ADGRE5 Adhesion G protein-coupled receptor E5 in Homo sapiens (entries 1 to 233 of 700)

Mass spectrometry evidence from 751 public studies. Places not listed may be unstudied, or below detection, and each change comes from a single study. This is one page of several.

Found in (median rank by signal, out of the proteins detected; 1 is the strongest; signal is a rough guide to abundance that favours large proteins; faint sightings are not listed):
- urinary bladder: rank 220 of 4600 (1 study)
- MFM223 and MDA-MB-231 cells: rank 750 of 6900 (1 study)
- Ewing sarcoma cells: rank 940 of 7300 (1 study)
- bile duct: rank 770 of 4600 (1 study)
- peripheral blood AML blasts: rank 870 of 5500 (1 study)
- 1321N1 cells: rank 1300 of 11000 (1 study)
- circulating osteoprogenitor cells: rank 670 of 2900 (1 study)
- low-density neutrophils: rank 740 of 3200 (1 study)
- neutrophils: rank 710 of 2900 (5 studies, 530 to 1700)
- MDA-MB-231 cells: rank 850 of 4100 (37 studies, middle half 560 to 1100)
- mature monocyte-derived dendritic cells (Homo sapiens with human herpesvirus 2): rank 840 of 3800 (1 study)
- blood neutrophils: rank 800 of 3500 (10 studies, middle half 600 to 1000)
- mature monocyte-derived dendritic cells: rank 840 of 3800 (1 study)
- AML blasts: rank 1000 of 5800 (2 studies, 880 to 1200)
- tumor-associated macrophages: rank 940 of 4700 (2 studies, 590 to 1300)
- bronchoalveolar lavage fluid: rank 790 of 3300 (2 studies, 780 to 810)
- pleura: rank 1000 of 5500 (1 study)
- monocytes: rank 760 of 3000 (3 studies, 690 to 890)
- sonicate fluid: rank 730 of 2700 (1 study)
- monocyte-derived macrophages: rank 880 of 3900 (10 studies, middle half 670 to 1000)
- monocytes (Homo sapiens with Zika virus): rank 770 of 2800 (1 study)
- KYSE-270 cells: rank 1300 of 8300 (1 study)
- THP-1 cells (Homo sapiens with Mycobacterium marinum): rank 820 of 3100 (1 study)
- 1BR3-hTERT cells: rank 1300 of 7400 (1 study)
- SU.86.86 cells: rank 1400 of 7900 (1 study)
- bone marrow stromal stem cells: rank 950 of 3700 (1 study)
- HCA2 fibroblasts: rank 720 of 2000 (1 study)
- H441 cells: rank 1400 of 7600 (3 studies, 1200 to 3200)
- NCI-H929 cells: rank 1500 of 8500 (1 study)
- CD8+ T cells: rank 840 of 2600 (3 studies, 710 to 1500)
- MV4-11 cells: rank 1400 of 6300 (6 studies, 310 to 2400)
- acute myeloid leukemia cells: rank 1100 of 4300 (1 study)
- vertebra bone marrow: rank 1300 of 5400 (1 study)
- carotid artery: rank 790 of 2200 (1 study)
- LM2 cells: rank 1500 of 7400 (1 study)
- KG-1a cells: rank 1300 of 6000 (1 study)
- AML cells: rank 1300 of 5800 (4 studies, 1200 to 2300)
- monocyte-derived mature dendritic cells (Homo sapiens with Human alphaherpesvirus 2): rank 1100 of 3900 (1 study)
- AMO-1 cells: rank 1200 of 5300 (1 study)
- HFFF-TERT fibroblasts (Homo sapiens with human cytomegalovirus): rank 1300 of 5800 (1 study)
- MDA-MB-231-LM2 cells: rank 1300 of 5600 (1 study)
- HFFF-TERT fibroblasts: rank 1500 of 6900 (2 studies, 1300 to 1600)
- monocyte-derived mature dendritic cells: rank 1100 of 3900 (1 study)
- olfactory neuroepithelial cells: rank 960 of 2900 (1 study)
- CD4+ T cells: rank 1300 of 5200 (4 studies, 720 to 1400)
- monocyte-derived mature dendritic cells (Homo sapiens with Human alphaherpesvirus 1): rank 1100 of 3900 (1 study)
- peripheral blood leukocytes: rank 1100 of 4100 (1 study)
- white blood cells: rank 820 of 2100 (2 studies, 390 to 1300)
- peripheral blood leukemia cells: rank 1300 of 5600 (3 studies, 870 to 1400)
- adipose-derived stem cells: rank 990 of 3100 (1 study)
- mesangial cells: rank 1500 of 6800 (1 study)
- carotid atherosclerotic plaque: rank 1000 of 3000 (2 studies, 810 to 1200)
- LS180 cells: rank 1900 of 11000 (1 study)
- mature monocyte-derived dendritic cells (Homo sapiens with human herpesvirus 1): rank 1100 of 3800 (1 study)
- HFFF-TERT fibroblasts (Homo sapiens with Vaccinia virus): rank 1500 of 6900 (2 studies, 1400 to 1700)
- T cells: rank 1200 of 4000 (5 studies, 690 to 2200)
- temporal artery: rank 1200 of 4200 (1 study)
- DKFZ-BT66 cells: rank 1400 of 5700 (1 study)
- H4 cells: rank 1300 of 5100 (1 study)
- vertebra: rank 1400 of 5700 (1 study)
- NCI-H1975 cells: rank 1400 of 5500 (2 studies, 1300 to 1500)
- AsPC-1 cells: rank 1300 of 4600 (2 studies, 1100 to 1500)
- adipose tissue mast cells: rank 1000 of 3000 (1 study)
- pelvis bone marrow: rank 1400 of 5500 (1 study)
- KMS-34 cells: rank 1300 of 4700 (1 study)
- ML-2 cells: rank 1500 of 5800 (1 study)
- myospheres: rank 960 of 2500 (1 study)
- HFFF2 cells (Homo sapiens with Human betaherpesvirus 5): rank 1600 of 6800 (1 study)
- MDA-MB-436 cells: rank 780 of 1600 (1 study)
- MDA-MB-435 cells: rank 870 of 2000 (1 study)
- RC-K8 cells: rank 1700 of 7800 (1 study)
- synovial fibroblasts: rank 1200 of 4100 (2 studies, 570 to 1900)
- THP-1 macrophages (Homo sapiens with Vaccinia virus): rank 1700 of 7200 (1 study)
- skin mast cells: rank 1100 of 2900 (1 study)
- NB4 cells: rank 1400 of 4900 (2 studies, 980 to 1800)
- MOLM-13 cells: rank 1400 of 4800 (4 studies, 1300 to 2300)
- Hs 578T cells: rank 1500 of 5600 (2 studies, 930 to 2100)
- occipital artery: rank 1300 of 4200 (1 study)
- triple-negative breast cancer cells: rank 960 of 2300 (1 study)
- rectal cancer: rank 1300 of 4000 (1 study)
- pelvis: rank 1500 of 5400 (1 study)
- THP-1 cells: rank 1400 of 5100 (15 studies, middle half 990 to 2700)
- KM12L4a cells: rank 1600 of 5600 (1 study)
- Panc 10.05 cells: rank 1600 of 5500 (1 study)
- H1975 cells: rank 1200 of 3000 (1 study)
- femoral artery: rank 1300 of 3600 (1 study)
- BJ-5ta cells: rank 1700 of 6400 (1 study)
- macrophages: rank 1300 of 3600 (2 studies, 930 to 1600)
- U937 cells: rank 1600 of 5400 (6 studies, 660 to 3000)
- H460 cells: rank 1200 of 3000 (1 study)
- U251 cells: rank 1600 of 5400 (3 studies, 820 to 2700)
- skin-derived mast cells: rank 1400 of 4100 (1 study)
- HSMM-C3 cells: rank 1400 of 4100 (1 study)
- SK-MEL-28 cells: rank 2200 of 11000 (1 study)
- SNU-423 cells: rank 1800 of 6600 (1 study)
- intermediate monocytes: rank 1400 of 4100 (1 study)
- SUM159PT cells: rank 1600 of 5600 (5 studies, 1100 to 2100)
- colorectal tumor: rank 1600 of 5100 (4 studies, 1200 to 2300)
- T2 cells: rank 1600 of 4700 (1 study)
- fibroblasts: rank 1700 of 5700 (6 studies, 1100 to 3100)
- MelJuSo cells: rank 1900 of 6700 (1 study)
- urine: rank 1000 of 2000 (5 studies, 460 to 1300)
- cancer-associated fibroblasts: rank 1900 of 6700 (2 studies)
- glioblastoma stem cells: rank 1300 of 2900 (2 studies, 810 to 1700)
- SW480 and SW620 cells: rank 1400 of 3700 (1 study)
- PC-3 cells: rank 1800 of 5800 (10 studies, middle half 1300 to 1900)
- bladder cancer cell lines: rank 1600 of 4900 (1 study)
- PLB-985 cells: rank 1800 of 5900 (1 study)
- fibroblasts (Homo sapiens with human cytomegalovirus): rank 1900 of 6600 (1 study)
- SCaBER cells: rank 1700 of 5400 (1 study)
- HFF-1 cells (Homo sapiens with Human betaherpesvirus 5): rank 1700 of 5100 (1 study)
- infrarenal aorta: rank 1100 of 2300 (1 study)
- KM12SM cells: rank 2000 of 6700 (1 study)
- fibroblasts (Homo sapiens with Human betaherpesvirus 5): rank 2000 of 6900 (1 study)
- epithelial cells: rank 1300 of 2900 (1 study)
- HFE145 cells: rank 1200 of 2400 (1 study)
- CD8+ CAR-T cells: rank 1900 of 6400 (1 study)
- fibroblasts (Homo sapiens with Murine respirovirus): rank 2100 of 7300 (1 study)
- Kasumi-1 cells: rank 1800 of 5200 (2 studies, 1100 to 2400)
- GAMG cells: rank 2100 of 7000 (2 studies, 1500 to 2600)
- Ramos cells: rank 2000 of 6600 (3 studies, 2000 to 2700)
- iPSC-derived macrophages: rank 1700 of 4500 (4 studies, 870 to 2900)
- pancreatic cancer cell lines: rank 1500 of 3500 (1 study)
- HCCLM3 cells: rank 1900 of 5800 (1 study)
- spleen: rank 1400 of 3200 (1 study)
- hepatic stellate cells: rank 2000 of 6400 (1 study)
- DLD-1 cells: rank 1700 of 4600 (7 studies, 1100 to 4300)
- HL-60 cells: rank 1900 of 5500 (4 studies, 1600 to 2200)
- BJ fibroblasts: rank 1300 of 2500 (1 study)
- THP-1 macrophages: rank 1900 of 5200 (8 studies, middle half 1600 to 1900)
- LM3 cells: rank 1900 of 5300 (1 study)
- pancreatic cancer cells: rank 2000 of 6300 (3 studies, 1500 to 3000)
- microglia: rank 2200 of 7200 (1 study)
- KGN cells: rank 1700 of 4100 (3 studies, 1100 to 1800)
- SD-1 cells: rank 2000 of 5700 (1 study)
- gastric cancer cell lines: rank 2300 of 7500 (1 study)
- prostate cancer cells: rank 1800 of 4500 (2 studies, 710 to 2800)
- SKM-1 cells: rank 2000 of 6000 (1 study)
- breast cell lines: rank 1300 of 2300 (1 study)
- activated CD4+ T cells: rank 1600 of 3400 (1 study)
- EOL-1 cells: rank 2000 of 5900 (1 study)
- bone marrow mesenchymal stromal cells: rank 1900 of 4800 (2 studies, 1600 to 2200)
- amniotic fluid: rank 1100 of 1800 (1 study)
- cultured cancer cells: rank 2400 of 8300 (1 study)
- myotubes: rank 1600 of 3700 (2 studies, 1200 to 2100)
- induced regulatory T cells: rank 1600 of 3500 (1 study)
- memory T cells: rank 2000 of 5500 (1 study)
- BxPC-3 cells: rank 1600 of 3400 (2 studies)
- IMR-90 cells: rank 2400 of 7500 (1 study)
- Caki-2 cells: rank 1600 of 3300 (1 study)
- HMy2.C1R cells: rank 2400 of 7700 (1 study)
- EGI-1 cells: rank 2100 of 5800 (1 study)
- colon mucosa: rank 1700 of 3700 (4 studies, 1600 to 3100)
- cultured adipocytes: rank 2100 of 6000 (1 study)
- LS1034 cells: rank 2500 of 7900 (1 study)
- SNU-387 cells: rank 2200 of 6300 (2 studies, 2000 to 2400)
- DU145 cells: rank 2200 of 6200 (2 studies, 2000 to 2400)
- thoracic aorta: rank 2300 of 6800 (1 study)
- skin fibroblasts: rank 1800 of 4100 (9 studies, middle half 1600 to 2000)
- HFFF-TERT fibroblasts (Homo sapiens with Human betaherpesvirus 5): rank 2400 of 7000 (2 studies, 1400 to 3300)
- lung adenocarcinoma cells: rank 2400 of 7100 (2 studies, 1900 to 2900)
- TEX cells: rank 2300 of 6800 (1 study)
- U-87 MG cells: rank 2400 of 7400 (3 studies, 1300 to 3400)
- HCT-15 cells: rank 2200 of 5900 (2 studies, 780 to 3600)
- skull: rank 1900 of 4200 (2 studies, 1600 to 2100)
- mural thrombus: rank 1200 of 1700 (1 study)
- A431 cells: rank 2600 of 8000 (2 studies, 2000 to 3200)
- ileum: rank 1700 of 3500 (1 study)
- pancreatic tumor: rank 2600 of 8200 (2 studies, 2200 to 3000)
- hTERT RPE-1 cells: rank 2600 of 7800 (2 studies, 1700 to 3400)
- SW480 cells: rank 2400 of 6900 (7 studies, 1400 to 4200)
- DKFZ-BT40 cells: rank 2200 of 5600 (1 study)
- dermal fibroblasts: rank 2200 of 5700 (9 studies, middle half 1800 to 2500)
- BT-20 cells: rank 2600 of 8100 (1 study)
- A375 cells: rank 2300 of 6000 (13 studies, middle half 2000 to 3200)
- differentiated neural progenitor cells: rank 2300 of 5900 (1 study)
- bone marrow mesenchymal progenitor cells: rank 1700 of 3500 (1 study)
- C-28/I2 cells: rank 1800 of 3800 (1 study)
- NCI-H23 cells: rank 2300 of 6100 (2 studies, 2100 to 2500)
- sputum: rank 1500 of 2600 (1 study)
- CD4+ CAR-T cells: rank 2100 of 5100 (1 study)
- soleus muscle: rank 2300 of 5800 (1 study)
- umbilical vein endothelial cells: rank 1600 of 2900 (1 study)
- CD4+CCR6+ T cells: rank 2100 of 5000 (1 study)
- OCI-AML5 cells: rank 2300 of 5900 (1 study)
- OV231 cells: rank 2600 of 7200 (1 study)
- meibomian gland carcinoma cells: rank 1800 of 3800 (1 study)
- BLM cells: rank 2600 of 7700 (1 study)
- SF188 cells: rank 1600 of 2800 (1 study)
- H1299 cells: rank 2600 of 7300 (3 studies, 2100 to 2900)
- RPMI-8226 cells: rank 2100 of 4900 (3 studies, 840 to 2200)
- pericytes (Homo sapiens with Severe acute respiratory syndrome coronavirus 2): rank 2400 of 6500 (1 study)
- UM-UC-3 cells: rank 2000 of 4100 (2 studies, 1700 to 2200)
- NCI-H838 cells: rank 1700 of 3100 (1 study)
- dental pulp stem cells: rank 2000 of 4400 (1 study)
- NCI-H292 cells: rank 1400 of 2000 (1 study)
- kidney: rank 1700 of 3000 (4 studies, 840 to 4000)
- H4 neuroglioma cells: rank 1800 of 3500 (1 study)
- H1688 cells: rank 1400 of 2200 (1 study)
- MRC-5 cells (Homo sapiens with Simian adenovirus Y25 with Severe acute respiratory syndrome coronavirus 2): rank 2400 of 5900 (1 study)
- skull bone marrow: rank 2000 of 4300 (1 study)
- aortic valve: rank 1900 of 3800 (1 study)
- colon submucosa/wall: rank 1700 of 3000 (1 study)
- liver metastasis: rank 2600 of 7000 (1 study)
- valve interstitial cells: rank 2700 of 7600 (1 study)
- pericytes (Homo sapiens with Human immunodeficiency virus 1 with Severe acute respiratory syndrome coronavirus 2): rank 2500 of 6500 (1 study)
- placental villi (Homo sapiens with Zika virus): rank 1700 of 3200 (1 study)
- KG-1 cells: rank 2400 of 6000 (1 study)
- SNU-C5 cells (Homo sapiens with Escherichia coli): rank 2900 of 9100 (1 study)
- leukemic stem/progenitor cells: rank 2700 of 7800 (1 study)
- Mono-Mac-6 cells: rank 2400 of 6000 (1 study)
- U1 cells (Homo sapiens with Human immunodeficiency virus 1): rank 2500 of 6400 (1 study)
- EBC-1 cells: rank 2200 of 5000 (2 studies, 1700 to 2700)
- A549 cells (Homo sapiens with Severe acute respiratory syndrome coronavirus 2): rank 2400 of 6000 (2 studies, 2100 to 2700)
- SNU-C5 cells: rank 2800 of 8000 (1 study)
- SK-BR-3 cells: rank 2400 of 5700 (2 studies, 2100 to 2600)
- Panc-1 cells: rank 2600 of 6600 (5 studies, 1300 to 3000)
- hTERT-BJ-5ta fibroblasts: rank 1500 of 2300 (1 study)
- coronary artery smooth muscle cells: rank 1900 of 3600 (2 studies, 1800 to 2000)
- CD34+ hematopoietic stem/progenitor cells: rank 2700 of 7000 (1 study)
- JJN-3 cells: rank 2900 of 8400 (1 study)
- A-498 cells: rank 2300 of 5300 (2 studies, 1600 to 3100)
- breast: rank 2700 of 7300 (1 study)
- LX-2 cells: rank 2800 of 7300 (2 studies, 2600 to 2900)
- SK-N-BE(2) cells: rank 2800 of 7600 (1 study)
- MKN45 cells: rank 1600 of 2400 (1 study)
- RD cells: rank 2800 of 7700 (2 studies, 2200 to 3500)
- SW1463 cells: rank 3000 of 8600 (1 study)
- A375R cells: rank 2400 of 5600 (1 study)
- LPS141 cells: rank 2700 of 6600 (1 study)
- SIG-M5 cells: rank 2500 of 5800 (1 study)
- KM12 cells: rank 2700 of 6700 (1 study)
- tumor pericytes: rank 2400 of 5600 (1 study)